## Rps28 – Small ribosomal subunit protein eS28, Rattus norvegicus [P62859]

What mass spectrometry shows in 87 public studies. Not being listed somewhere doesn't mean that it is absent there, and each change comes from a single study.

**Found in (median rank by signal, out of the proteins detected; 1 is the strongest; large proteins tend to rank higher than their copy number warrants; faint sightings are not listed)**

  spleen; no. 100 of 2600 (1 study)
  heart primordium; no. 170 of 7200 (1 study)
  primitive heart tube; no. 250 of 7100 (1 study)
  PC12 cells; no. 190 of 3600 (3 studies, 160 to 360)
  atrial cardiomyocytes; no. 260 of 4400 (1 study)
  cultured neuronal cells; no. 320 of 6300 (1 study)
  submandibular gland; no. 290 of 4700 (1 study)
  INS-1 832/13 cells; no. 250 of 3200 (1 study)
  bone marrow mesenchymal stromal cells; no. 370 of 7300 (1 study)
  cerebral cortex; no. 280 of 3900 (1 study)
  skeletal muscle; no. 230 of 2600 (2 studies, 130 to 320)
  lung; no. 330 of 5100 (3 studies, 97 to 4700)
  primary hepatocytes; no. 240 of 2200 (1 study)
  testis; no. 290 of 3000 (4 studies, 70 to 350)
  kidney; no. 350 of 4000 (6 studies, 120 to 1100)
  C6 cells; no. 210 of 1100 (2 studies, 130 to 300)
  kidney tubules; no. 520 of 5900 (1 study)
  muscle; no. 290 of 1400 (1 study)
  cardiomyocytes; no. 480 of 4000 (3 studies, 110 to 1700)
  cardiac fibroblasts; no. 400 of 2800 (1 study)
  INS-1E cells; no. 630 of 6300 (2 studies, 160 to 1100)
  glomerulus; no. 670 of 6200 (1 study)
  liver; no. 510 of 3300 (11 studies, middle half 240 to 690)
  RCS cells; no. 540 of 3400 (1 study)
  spinal dorsal horn; no. 400 of 1700 (1 study)
  right atrium; no. 800 of 5700 (1 study)
  spinal cord; no. 900 of 5500 (4 studies, 590 to 1600)
  left atrium; no. 930 of 5600 (1 study)
  oligodendrocyte precursor cells; no. 720 of 3400 (1 study)
  heart ventricle; no. 580 of 2100 (1 study)
  liver microtissues; no. 370 of 880 (1 study)
  heart; no. 800 of 4000 (11 studies, middle half 520 to 1100)
  retina; no. 240 of 350 (1 study)
  cortical neurons; no. 910 of 4700 (1 study)
  brain; no. 740 of 2800 (7 studies, 470 to 1000)
  right ventricle; no. 850 of 3200 (2 studies, 610 to 1100)
  INS-1 cells; no. 1100 of 5000 (1 study)
  left ventricle; no. 1100 of 5400 (1 study)
  colon; no. 760 of 1800 (1 study)
  medial amygdala; no. 1200 of 4500 (1 study)
  visual cortex; no. 820 of 1900 (1 study)
  medial prefrontal cortex; no. 1400 of 4500 (1 study)
  hippocampus; no. 1400 of 4400 (9 studies, middle half 910 to 1700)
  nucleus accumbens; no. 1600 of 5900 (2 studies, 1200 to 2000)
  ovary; no. 1100 of 2400 (1 study)
  neocortex; no. 1300 of 3300 (1 study)
  astrocytes; no. 1300 of 3700 (1 study)
  cerebellum molecular layer; no. 1700 of 5100 (1 study)
  heart left ventricle; no. 1400 of 3100 (2 studies, 720 to 2100)
  cerebellar white matter; no. 1800 of 4900 (1 study)
  NR8383 cells; no. 2000 of 6000 (1 study)
  frontal cortex; no. 2200 of 5800 (2 studies, 800 to 3600)
  trigeminal ganglion; no. 2000 of 4800 (1 study)
  cardiomyocyte-neuron co-culture; no. 1600 of 2500 (1 study)
  Sertoli cells; no. 2400 of 4400 (1 study)
  spermatids; no. 2400 of 4200 (1 study)
  spermatocytes; no. 2500 of 4300 (1 study)
  neurointermediate lobe of pituitary; no. 4800 of 7000 (1 study)

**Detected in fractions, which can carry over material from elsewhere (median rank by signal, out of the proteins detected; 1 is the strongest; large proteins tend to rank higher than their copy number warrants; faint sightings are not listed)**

  INS-1E cells, membranes; no. 99 of 9300 (1 study)
  INS-1E cells, cytoplasm; no. 210 of 6800 (1 study)
  INS-1E cells, nucleus; no. 260 of 9300 (1 study)
  liver, microsomes; no. 350 of 5400 (1 study)
  NR8383 cells, culture medium; no. 210 of 780 (1 study)
  cultured neuronal cells, culture medium; no. 470 of 2900 (1 study)

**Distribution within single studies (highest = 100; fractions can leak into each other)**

  spleen 100, liver 98, kidney 48, skeletal muscle 47, down to brain 24

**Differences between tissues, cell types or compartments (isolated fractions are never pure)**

  brain vs liver — Rattus norvegicus — 2.8-fold lower (n=3)
  defect callus with scaffold vs contralateral bone, diabetic rats, 21 days — femoral bone tissue of rats — 1.6-fold higher (n=4)
  kidney vs liver — Rattus norvegicus — 1.8-fold lower (n=3)
  liver vs brain — Rattus norvegicus — 3.9-fold higher (n=8, technical repeats)
  skeletal muscle vs liver, both fresh frozen — Rattus norvegicus — 1.9-fold lower (n=4)
  testis vs liver, both fresh frozen — Rattus norvegicus — 1.9-fold lower (n=4)